# MOG, Myelin-oligodendrocyte glycoprotein, Homo sapiens

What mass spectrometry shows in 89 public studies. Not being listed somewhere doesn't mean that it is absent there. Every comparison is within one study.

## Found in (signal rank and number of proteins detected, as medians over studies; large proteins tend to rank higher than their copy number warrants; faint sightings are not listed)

- brainstem | rank 20 of 4000 (1 study)
- CA1 region of hippocampus | rank 38 of 5300 (1 study)
- cerebral cortex | rank 63 of 5500 (5 studies, 11 to 460)
- white matter | rank 42 of 2000 (6 studies, 12 to 360)
- substantia nigra | rank 60 of 3200 (4 studies, 22 to 260)
- brain | rank 74 of 3200 (8 studies, middle half 31 to 160)
- motor cortex | rank 88 of 3000 (1 study)
- hippocampus | rank 110 of 4100 (4 studies, 38 to 370)
- brain parenchyma | rank 58 of 570 (1 study)
- sensorimotor cortex | rank 140 of 3200 (1 study)
- occipital cortex | rank 160 of 3800 (1 study)
- temporal lobe | rank 170 of 3800 (1 study)
- parietal cortex | rank 170 of 3700 (1 study)
- Purkinje cells | rank 200 of 3400 (1 study)
- temporal cortex | rank 270 of 4800 (2 studies, 260 to 270)
- middle temporal gyrus | rank 240 of 3200 (1 study)
- brain capillary | rank 120 of 390 (1 study)
- cerebellum | rank 390 of 3700 (5 studies, 220 to 1400)
- frontal cortex | rank 380 of 3500 (6 studies, 70 to 1300)
- glioblastoma | rank 300 of 2300 (3 studies, 36 to 430)
- medulla oblongata | rank 360 of 2900 (1 study)
- amygdala | rank 290 of 1700 (1 study)
- prefrontal cortex | rank 510 of 5000 (2 studies, 330 to 700)
- olfactory bulb | rank 490 of 3000 (2 studies, 100 to 880)
- high-grade glioma | rank 540 of 3500 (2 studies, 160 to 910)
- meninges | rank 490 of 2400 (1 study)
- cerebral arteries | rank 230 of 430 (1 study)
- cerebrospinal fluid | rank 400 of 900 (19 studies, middle half 330 to 490)
- dentate gyrus | rank 980 of 4900 (1 study)
- NLF cells | rank 1200 of 3600 (1 study)
- premotor cortex | rank 1700 of 3700 (1 study)
- lung | rank 3400 of 8800 (1 study)

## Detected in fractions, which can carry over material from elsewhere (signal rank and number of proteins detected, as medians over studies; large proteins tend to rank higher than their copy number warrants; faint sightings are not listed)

- brain white matter, myelin | rank 4 of 4600 (1 study)
- spinal cord, synaptoneurosomes | rank 16 of 5500 (1 study)
- hippocampus, extracellular matrix | rank 19 of 500 (1 study)
- parietal cortex, extracellular matrix | rank 23 of 590 (1 study)
- subventricular zone, extracellular matrix | rank 32 of 700 (1 study)
- prefrontal cortex, extracellular matrix | rank 27 of 350 (1 study)
- cingulate gyrus, sarkosyl-insoluble fraction | rank 56 of 1100 (1 study)
- cerebellum, extracellular matrix | rank 37 of 390 (1 study)
- brain, extracellular matrix | rank 67 of 1200 (1 study)
- spinal cord, insoluble fraction | rank 69 of 690 (1 study)
- middle frontal gyrus, membranes | rank 110 of 1700 (1 study)
- hippocampus, RIPA buffer extract | rank 180 of 4200 (1 study)
- white matter, extracellular vesicles | rank 160 of 3500 (1 study)
- cerebral cortex, synaptoneurosomes | rank 250 of 5400 (1 study)
- frontal cortex, extracellular matrix | rank 110 of 900 (1 study)
- brain microvessels, microvessels | rank 190 of 1600 (1 study)
- cerebral cortex, synaptosomes | rank 150 of 840 (1 study)
- prefrontal cortex, large extracellular vesicles | rank 170 of 1100 (1 study)
- substantia nigra, neuromelanin granules | rank 220 of 1800 (1 study)
- cerebral cortex, microvessels | rank 500 of 6100 (1 study)
- cerebrospinal fluid, depleted of abundant proteins | rank 260 of 1500 (2 studies, 190 to 340)
- angular gyrus, sarkosyl-insoluble fraction | rank 600 of 7500 (1 study)
- angular gyrus, Sarkosyl-soluble fraction | rank 500 of 4000 (1 study)
- cerebral cortex, insoluble fraction | rank 320 of 1200 (1 study)
- frontal cortex, aggregate-depleted supernatant | rank 380 of 1500 (1 study)
- frontal cortex, sarkosyl-insoluble fraction | rank 530 of 2100 (1 study)

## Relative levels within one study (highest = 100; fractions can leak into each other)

- NLF cells 100, SH-SY5Y cells 42

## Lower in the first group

- brain microvessels isolated from post-mortem human cortex | development group (neonates and infants) vs children and adults | 26-fold (n=10)
- cerebrospinal fluid from human patients | subarachnoid hemorrhage vs control | 1.7-fold (n=4)
- human induced pluripotent stem cell-derived retinal pigment epithelium monolayers | 12 h after enzymatic dissociation vs undissociated monolayer | 3.3-fold (n=3)
- laser-microdissected formalin-fixed post-mortem human brain tissue | MS chronic inactive lesion vs control white matter | 17-fold (n=3)
- laser-microdissected formalin-fixed post-mortem human brain tissue | MS chronic inactive lesion vs MS periplaque white matter | 13-fold (n=3)

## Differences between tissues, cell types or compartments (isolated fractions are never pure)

- extracellular vesicles isolated by density gradient from postmortem brain tissue of individuals with Alzheimer's disease | density fraction 4 (endo-lysosomal-enriched EVs) vs fraction 1 (plasma membrane-enriched EVs) | 3.4-fold lower (n=8)
- extracellular vesicles isolated by density gradient from postmortem brain tissue of individuals with Alzheimer's disease | density fraction 8 vs fraction 1 | 2.9-fold lower (n=5)
- Homo sapiens | artery vs adjacent parenchyma, non-demented control | 4.9-fold lower (n=4)
- cortical brain tissue of healthy adult humans | isolated cerebral vessels vs bulk cortical tissue | 38-fold lower (n=4)
- Homo sapiens cerebrospinal fluid | extracellular vesicles vs input CSF | 5.2-fold lower (n=2, technical repeats)
- laser-microdissected formalin-fixed post-mortem human brain tissue | white matter vs cortex in control brain | 6.8-fold higher (n=3)